# Drosophila melanogaster DCTN3-p24 CG9893 protein [Q9W1V8]

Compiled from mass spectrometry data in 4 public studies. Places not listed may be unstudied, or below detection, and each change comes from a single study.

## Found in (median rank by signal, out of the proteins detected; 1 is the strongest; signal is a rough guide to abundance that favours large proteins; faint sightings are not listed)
* testis: #2200 of 5700 (1 study)
* prepupa: #2500 of 6900 (1 study)
* larva: #2400 of 5100 (2 studies, 2100 to 2700)
* head: #2300 of 3800 (1 study)